Title: Glycine max LOC100813467 PRISE-like Rossmann-fold domain-containing protein

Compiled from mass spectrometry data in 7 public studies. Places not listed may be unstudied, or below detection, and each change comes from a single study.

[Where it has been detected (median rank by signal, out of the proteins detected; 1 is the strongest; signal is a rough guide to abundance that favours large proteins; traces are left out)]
* root	#880 of 5500 (1 study)
* alternative protein food	#900 of 4300 (1 study)
* miso (microbial community with Glycine max)	#560 of 1200 (1 study)
* seed	#1000 of 3500 (1 study)
* leaf	#1200 of 4500 (2 studies, 740 to 1700)
* radicle	#1800 of 3100 (1 study)